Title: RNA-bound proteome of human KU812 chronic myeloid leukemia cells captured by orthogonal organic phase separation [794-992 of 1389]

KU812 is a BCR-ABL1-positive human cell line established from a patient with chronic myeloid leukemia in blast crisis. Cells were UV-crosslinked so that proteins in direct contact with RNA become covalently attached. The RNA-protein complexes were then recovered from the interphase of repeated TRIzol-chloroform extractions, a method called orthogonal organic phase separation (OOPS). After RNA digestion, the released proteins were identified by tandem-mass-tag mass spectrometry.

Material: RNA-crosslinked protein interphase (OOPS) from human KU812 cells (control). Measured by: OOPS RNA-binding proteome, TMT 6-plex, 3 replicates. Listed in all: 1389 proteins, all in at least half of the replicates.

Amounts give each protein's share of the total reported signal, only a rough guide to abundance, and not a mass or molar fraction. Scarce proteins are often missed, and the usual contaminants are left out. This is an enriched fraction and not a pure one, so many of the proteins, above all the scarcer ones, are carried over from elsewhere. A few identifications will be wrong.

rank,gene,protein_id,protein_name,abundance (%),known_location
794,SNRNP27,Q8WVK2,U4/U6.U5 small nuclear ribonucleoprotein 27 kDa protein,0.018,nucleus
795,LAS1L,Q9Y4W2,Ribosomal biogenesis protein LAS1L,0.018,nucleus and nucleolus
796,PLS1,Q14651,Plastin-1,0.018,cytoplasm and cell projection
797,SPEN,Q96T58,Msx2-interacting protein,0.018,nucleus
798,BRIX1,Q8TDN6,Ribosome biogenesis protein BRX1 homolog,0.018,nucleus and nucleolus
799,DIAPH1,O60610,Protein diaphanous homolog 1,0.018,cell membrane and cell projection
800,EPRS1,P07814,Bifunctional glutamate/proline--tRNA ligase,0.018,cytoplasm and cytosol
801,STIM1,H0YDB2,Stromal interaction molecule 1,0.018,
802,PDCD4,Q53EL6,Programmed cell death protein 4,0.018,nucleus and cytoplasm
803,USP10,Q14694,Ubiquitin carboxyl-terminal hydrolase 10,0.018,cytoplasm and nucleus
804,MRPL27,D6RAN8,Mitochondrial ribosomal protein L27,0.018,
805,NSUN5,Q96P11,28S rRNA (cytosine-C(5))-methyltransferase,0.018,nucleus and nucleolus
806,PSMD2,Q13200,26S proteasome non-ATPase regulatory subunit 2,0.018,
807,LARP4,Q71RC2,La-related protein 4,0.018,cytoplasm and stress granule
808,EXOSC3,Q9NQT5,Exosome complex component RRP40,0.018,cytoplasm and nucleus
809,CAPZA1,P52907,F-actin-capping protein subunit alpha-1,0.018,cytoplasm and cytoskeleton
810,GRAMD1C,E9PHT3,GRAM domain containing 1C,0.018,
811,CARHSP1,Q9Y2V2,Calcium-regulated heat-stable protein 1,0.018,cytoplasm and p-body
812,ICAM1,P05362,Intercellular adhesion molecule 1,0.018,membrane
813,NAF1,Q96HR8,H/ACA ribonucleoprotein complex non-core subunit NAF1,0.018,cytoplasm and nucleus
814,GLRX5,Q86SX6,"Glutaredoxin-related protein 5, mitochondrial",0.018,mitochondrion
815,TMEM30A,A0A669KBF5,Cell cycle control protein,0.018,
816,PRCP,E9PNF7,Prolylcarboxypeptidase,0.018,
817,GOLGA2,A0A8J9BZL8,Golgin A2,0.018,
818,NCBP1,Q09161,Nuclear cap-binding protein subunit 1,0.018,nucleus and cytoplasm
819,MRPS15,P82914,Small ribosomal subunit protein uS15m,0.018,mitochondrion
820,CIR1,Q86X95,Corepressor interacting with RBPJ 1,0.018,nucleus and cytoplasm
821,TRIM44,Q96DX7,Tripartite motif-containing protein 44,0.018,
822,FKBP4,Q02790,Peptidyl-prolyl cis-trans isomerase FKBP4,0.018,cytoplasm and cytosol
823,NUP93,H3BVG0,Nuclear pore complex protein Nup93,0.017,
824,YWHAQ,P27348,14-3-3 protein theta,0.017,cytoplasm
825,GRPEL1,Q9HAV7,"GrpE protein homolog 1, mitochondrial",0.017,mitochondrion
826,G6PD,A0A8Q3SIS5,Glucose-6-phosphate 1-dehydrogenase,0.017,
827,PCNP,Q8WW12,PEST proteolytic signal-containing nuclear protein,0.017,nucleus
828,NOP14,P78316,Nucleolar protein 14,0.017,nucleus and nucleolus
829,IPO4,Q8TEX9,Importin-4,0.017,cytoplasm and nucleus
830,UQCRC1,P31930,"Cytochrome b-c1 complex subunit 1, mitochondrial",0.017,mitochondrion
831,ABHD14A-ACY1,A0A1B0GW23,N-acyl-aliphatic-L-amino acid amidohydrolase,0.017,
832,CIAPIN1,H3BV90,Cytokine induced apoptosis inhibitor 1,0.017,
833,VAPB,O95292,Vesicle-associated membrane protein-associated protein B/C,0.017,endoplasmic reticulum
834,SNX1,Q13596,Sorting nexin-1,0.017,endosome membrane and Golgi
835,MSN,P26038,Moesin,0.017,cell membrane and cytoplasm
836,GOLM2,Q6P4E1,Protein GOLM2,0.017,membrane
837,ZNF207,X6R4W8,Zinc finger protein 207,0.017,
838,OTUB1,F5GYN4,ubiquitinyl hydrolase 1,0.017,
839,LOC127814297,U3KPZ7,RNA-binding protein 27,0.017,
840,KTN1,Q86UP2,Kinectin,0.017,endoplasmic reticulum
841,EIF2D,P41214,Eukaryotic translation initiation factor 2D,0.017,cytoplasm
842,NGDN,H0YJQ1,Neuroguidin,0.017,
843,MRPS30,Q9NP92,Large ribosomal subunit protein mL65,0.017,mitochondrion
844,TTLL12,Q14166,Tubulin--tyrosine ligase-like protein 12,0.016,cytoplasm and midbody
845,COPS2,P61201,COP9 signalosome complex subunit 2,0.016,cytoplasm and nucleus
846,GNL1,P36915,Guanine nucleotide-binding protein-like 1,0.016,
847,MRPL41,Q8IXM3,Large ribosomal subunit protein mL41,0.016,mitochondrion
848,SDAD1,E7EW05,Protein SDA1,0.016,
849,NAA16,Q6N069,"N-alpha-acetyltransferase 16, NatA auxiliary subunit",0.016,
850,TNPO3,Q9Y5L0,Transportin-3,0.016,nucleus and cytoplasm
851,SF3A1,Q15459,Splicing factor 3A subunit 1,0.016,nucleus
852,FERMT3,Q86UX7,Fermitin family homolog 3,0.016,cell projection and podosome
853,UFC1,Q9Y3C8,Ubiquitin-fold modifier-conjugating enzyme 1,0.016,
854,FDXR,A0A0A0MT64,"NADPH:adrenodoxin oxidoreductase, mitochondrial",0.016,
855,ANXA11,P50995,Annexin A11,0.016,cytoplasm and melanosome
856,CCT7,Q99832,T-complex protein 1 subunit eta,0.016,cytoplasm
857,HDLBP,Q00341,Vigilin,0.016,cytoplasm and nucleus
858,ESD,U3KQT1,S-formylglutathione hydrolase,0.016,
859,PLD3,A0A8V8TPY8,Phospholipase D family member 3,0.016,
860,CNN2,B4DDF4,Calponin,0.016,
861,HSPH1,Q92598,Heat shock protein 105 kDa,0.016,cytoplasm
862,MCM2,P49736,DNA replication licensing factor MCM2,0.015,nucleus and chromosome
863,RSF1,Q96T23,Remodeling and spacing factor 1,0.015,nucleus
864,MRPL40,Q9NQ50,Large ribosomal subunit protein mL40,0.015,mitochondrion
865,PAFAH1B3,Q15102,Platelet-activating factor acetylhydrolase IB subunit alpha1,0.015,cytoplasm
866,PPID,Q08752,Peptidyl-prolyl cis-trans isomerase D,0.015,cytoplasm and nucleus
867,RCOR1,Q9UKL0,REST corepressor 1,0.015,nucleus
868,NAPA,P54920,Alpha-soluble NSF attachment protein,0.015,cell membrane
869,MMAB,Q96EY8,Corrinoid adenosyltransferase MMAB,0.015,mitochondrion
870,EIF2S1,P05198,Eukaryotic translation initiation factor 2 subunit 1,0.015,cytoplasm and stress granule
871,TNFRSF8,P28908,Tumor necrosis factor receptor superfamily member 8,0.015,cell membrane and cytoplasm
872,GOT2,P00505,"Aspartate aminotransferase, mitochondrial",0.015,mitochondrion and cell membrane
873,KLC1,G3V3H3,Kinesin light chain,0.015,
874,FECH,P22830,"Ferrochelatase, mitochondrial",0.015,mitochondrion
875,FSCN1,Q16658,Fascin,0.015,cytoplasm and cytosol
876,METAP2,P50579,Methionine aminopeptidase 2,0.015,cytoplasm
877,GTSF1,G3V1V4,"Family with sequence similarity 112, member B, isoform CRA_b",0.015,
878,MYH9,A0A8I5KWT8,Myosin heavy chain 9,0.015,
879,TOR1AIP1,Q5JTV8,Torsin-1A-interacting protein 1,0.015,nucleus
880,UROD,A0A1B0GVN9,Uroporphyrinogen decarboxylase,0.015,
881,TXLNG,Q9NUQ3,Gamma-taxilin,0.015,nucleus and cytoplasm
882,ELOC,Q15369,Elongin-C,0.015,nucleus
883,TXNDC5,Q8NBS9,Thioredoxin domain-containing protein 5,0.015,endoplasmic reticulum
884,ADAM17,P78536,Disintegrin and metalloproteinase domain-containing protein 17,0.015,cell membrane
885,TMA16,H0Y9X1,Translation machinery-associated protein 16,0.015,
886,UBE2I,H3BPC4,Ubiquitin conjugating enzyme E2 I,0.015,
887,HRC,M0QZ43,Histidine rich calcium binding protein,0.015,
888,MMTAG2,Q9BU76,Multiple myeloma tumor-associated protein 2,0.014,
889,EIF3I,A0A7I2YQF8,Eukaryotic translation initiation factor 3 subunit I,0.014,
890,PPP1R10,Q96QC0,Serine/threonine-protein phosphatase 1 regulatory subunit 10,0.014,nucleus and chromosome
891,CCDC137,Q6PK04,Coiled-coil domain-containing protein 137,0.014,chromosome
892,PRPF38A,Q8NAV1,Pre-mRNA-splicing factor 38A,0.014,nucleus
893,SNX9,A0A7P0T8D4,Sorting nexin,0.014,
894,ANXA6,P08133,Annexin A6,0.014,cytoplasm and melanosome
895,APEX1,P27695,DNA repair nuclease/redox regulator APEX1,0.014,nucleus and nucleolus
896,GNAS,Q5JWE9,GNAS complex locus,0.014,
897,MAGEC1,O60732,Melanoma-associated antigen C1,0.014,cytoplasm
898,YTHDF3,A0A087WY31,YTH domain-containing family protein,0.014,
899,TMX1,Q9H3N1,Thioredoxin-related transmembrane protein 1,0.014,endoplasmic reticulum and mitochondrion
900,GADD45GIP1,Q8TAE8,Large ribosomal subunit protein mL64,0.014,mitochondrion and nucleus
901,ZCCHC8,Q6NZY4,Zinc finger CCHC domain-containing protein 8,0.014,nucleus and nucleoplasm
902,BOLA2,Q9H3K6,BolA-like protein 2,0.014,cytoplasm and nucleus
903,IDH2,P48735,"Isocitrate dehydrogenase [NADP], mitochondrial",0.014,mitochondrion
904,MPZL1,O95297,Myelin protein zero-like protein 1,0.014,membrane
905,RIC8A,Q9NPQ8,Chaperone Ric-8A,0.014,cytoplasm and cell cortex
906,USO1,O60763,General vesicular transport factor p115,0.014,cytoplasm and cytosol
907,KIF2A,A0A6Q8PG37,Kinesin-like protein,0.014,
908,KPNA4,O00629,Importin subunit alpha-3,0.014,cytoplasm and nucleus
909,PHB1,P35232,Prohibitin 1,0.014,mitochondrion and nucleus
910,H1-3,P16402,Histone H1.3,0.013,nucleus and chromosome
911,ERH,P84090,Enhancer of rudimentary homolog,0.013,nucleus
912,DDX24,Q9GZR7,ATP-dependent RNA helicase DDX24,0.013,cytoplasm and nucleus
913,MRPL42,Q9Y6G3,Large ribosomal subunit protein mL42,0.013,mitochondrion
914,RBM12B,Q8IXT5,RNA-binding protein 12B,0.013,
915,ICAM2,J3QQX6,Intercellular adhesion molecule 2,0.013,
916,RARS1,P54136,"Arginine--tRNA ligase, cytoplasmic",0.013,cytoplasm and cytosol
917,REXO2,H0YGR4,RNA exonuclease 2,0.013,
918,IQGAP1,A0A0J9YXZ5,IQ motif containing GTPase activating protein 1,0.013,
919,ZCCHC9,Q8N567,Zinc finger CCHC domain-containing protein 9,0.013,nucleus and nucleolus
920,LIG1,A0A8V8TQQ7,DNA ligase,0.013,
921,NSRP1,A0A024QZ33,Nuclear speckle splicing regulatory protein 1,0.013,
922,MRPL4,K7ELF1,Mitochondrial ribosomal protein L4,0.013,
923,NUSAP1,Q9BXS6,Nucleolar and spindle-associated protein 1,0.013,cytoplasm and nucleus
924,PTTG1IP,P53801,Pituitary tumor-transforming gene 1 protein-interacting protein,0.013,membrane and cytoplasm
925,GGH,Q92820,Gamma-glutamyl hydrolase,0.013,secreted and extracellular space
926,AIMP2,Q13155,Aminoacyl tRNA synthase complex-interacting multifunctional protein 2,0.013,cytoplasm and cytosol
927,PPP6R1,Q9UPN7,Serine/threonine-protein phosphatase 6 regulatory subunit 1,0.013,cytoplasm
928,KIF2C,Q99661,Kinesin-like protein KIF2C,0.013,cytoplasm and cytoskeleton
929,ABCF2,Q9UG63,ATP-binding cassette sub-family F member 2,0.013,
930,SNW1,Q13573,SNW domain-containing protein 1,0.013,nucleus
931,PAIP1,Q9H074,Polyadenylate-binding protein-interacting protein 1,0.013,cytoplasm
932,FYTTD1,Q96QD9,UAP56-interacting factor,0.013,nucleus and nucleoplasm
933,PABPC1L,Q4VXU2,Polyadenylate-binding protein 1-like,0.012,cytoplasm
934,PSMA2,P25787,Proteasome subunit alpha type-2,0.012,cytoplasm and nucleus
935,SNRPB2,P08579,U2 small nuclear ribonucleoprotein B'',0.012,nucleus
936,NOL8,F5H101,Nucleolar protein 8,0.012,
937,PGRMC2,O15173,Membrane-associated progesterone receptor component 2,0.012,membrane and nucleus
938,EDC4,Q6P2E9,Enhancer of mRNA-decapping protein 4,0.012,cytoplasm and p-body
939,SNRPE,P62304,Small nuclear ribonucleoprotein E,0.012,cytoplasm and cytosol
940,GYG1,G5E9W8,Glycogenin 1,0.012,
941,CAPNS1,P04632,Calpain small subunit 1,0.012,cytoplasm and cell membrane
942,SNAP23,O00161,Synaptosomal-associated protein 23,0.012,cell membrane and synapse
943,CHD2,O14647,Chromodomain-helicase-DNA-binding protein 2,0.012,nucleus
944,MRPS27,A0A8Q3WK88,Mitochondrial ribosomal protein S27,0.012,
945,MACROH2A1,O75367,Core histone macro-H2A.1,0.012,nucleus and chromosome
946,TCP1,P17987,T-complex protein 1 subunit alpha,0.012,cytoplasm and cytosol
947,ZYX,H0Y2Y8,Zyxin,0.012,
948,DIMT1,B4DRY2,rRNA adenine N(6)-methyltransferase,0.012,
949,ANK1,A0A994J4W8,Ankyrin 1,0.012,
950,TOMM34,Q15785,Mitochondrial import receptor subunit TOM34,0.012,cytoplasm and mitochondrion
951,RAB27A,P51159,Ras-related protein Rab-27A,0.012,membrane and melanosome
952,AASDHPPT,Q9NRN7,L-aminoadipate-semialdehyde dehydrogenase-phosphopantetheinyl transferase,0.012,cytoplasm and cytosol
953,RAC2,P15153,Ras-related C3 botulinum toxin substrate 2,0.012,cytoplasm
954,RBM34,P42696,RNA-binding protein 34,0.012,nucleus and nucleolus
955,GLG1,Q92896,Golgi apparatus protein 1,0.012,Golgi and cytoplasm
956,MAP2K1,A0A8I5KYB4,Mitogen-activated protein kinase kinase 1,0.012,
957,PSMC2,P35998,26S proteasome regulatory subunit 7,0.012,cytoplasm
958,PRPF6,O94906,Pre-mRNA-processing factor 6,0.012,nucleus and nucleoplasm
959,CAP1,Q5T0R1,Cyclase associated actin cytoskeleton regulatory protein 1,0.012,
960,IMP3,Q9NV31,U3 small nucleolar ribonucleoprotein protein IMP3,0.012,nucleus and nucleolus
961,TXNDC17,I3L2R6,Thioredoxin domain-containing protein 17,0.012,
962,TWF2,A0A7I2V5D3,Twinfilin actin binding protein 2,0.012,
963,TTC4,O95801,Tetratricopeptide repeat protein 4,0.012,nucleus and nucleoplasm
964,EHD1,A0A024R571,EH domain containing 1,0.012,
965,AKR7A2,O43488,Aflatoxin B1 aldehyde reductase member 2,0.012,mitochondrion and Golgi
966,GFPT1,A0A6I8PTT9,glutamine--fructose-6-phosphate transaminase (isomerizing),0.012,
967,SMARCE1,A0A2R8Y855,"SWI/SNF related, matrix associated, actin dependent regulator of chromatin, subfamily e, member 1",0.012,
968,SRSF4,A0A0D9SEM4,Serine and arginine rich splicing factor 4,0.012,
969,RPP25L,Q8N5L8,Ribonuclease P protein subunit p25-like protein,0.012,nucleus
970,MAGEA9,P43362,Melanoma-associated antigen 9,0.011,
971,EAF1,Q96JC9,ELL-associated factor 1,0.011,nucleus and cajal body
972,MRPS9,P82933,Small ribosomal subunit protein uS9m,0.011,mitochondrion
973,I3L4J1,I3L4J1,vesicle-fusing ATPase,0.011,
974,PPP4R2,Q9NY27,Serine/threonine-protein phosphatase 4 regulatory subunit 2,0.011,cytoplasm and cytoskeleton
975,DUS3L,Q96G46,tRNA-dihydrouridine(47) synthase [NAD(P)(+)]-like,0.011,
976,SNU13,A0A3B3IUA2,Ribonucloprotein,0.011,
977,DNAJB11,Q9UBS4,DnaJ homolog subfamily B member 11,0.011,endoplasmic reticulum
978,DNPH1,O43598,5-hydroxymethyl-dUMP N-hydrolase,0.011,cytoplasm and nucleus
979,LMNB2,Q03252,Lamin-B2,0.011,nucleus
980,ELOB,Q15370,Elongin-B,0.011,nucleus
981,SLC7A5,Q01650,Large neutral amino acids transporter small subunit 1,0.011,apical cell membrane and cell membrane
982,UBE2K,P61086,Ubiquitin-conjugating enzyme E2 K,0.011,cytoplasm
983,ZC3H4,Q9UPT8,Zinc finger CCCH domain-containing protein 4,0.011,chromosome
984,QTRT1,Q9BXR0,Queuine tRNA-ribosyltransferase catalytic subunit 1,0.011,cytoplasm and mitochondrion
985,RPL3,P39023,Large ribosomal subunit protein uL3,0.011,nucleus and nucleolus
986,A0A669KAX9,A0A669KAX9,Large ribosomal subunit protein uL2 C-terminal domain-containing protein,0.011,
987,PCBP4,C9JTY5,Poly(rC) binding protein 4,0.011,
988,HMMR,O75330,Hyaluronan mediated motility receptor,0.011,cell surface and cytoplasm
989,PGLS,O95336,6-phosphogluconolactonase,0.011,cytoplasm
990,CAB39,Q9Y376,Calcium-binding protein 39,0.011,cytoplasm
991,ACP2,E9PHY0,"Acid phosphatase 2, lysosomal",0.011,
992,RTCB,Q9Y3I0,RNA-splicing ligase RtcB homolog,0.011,nucleus and cytoplasm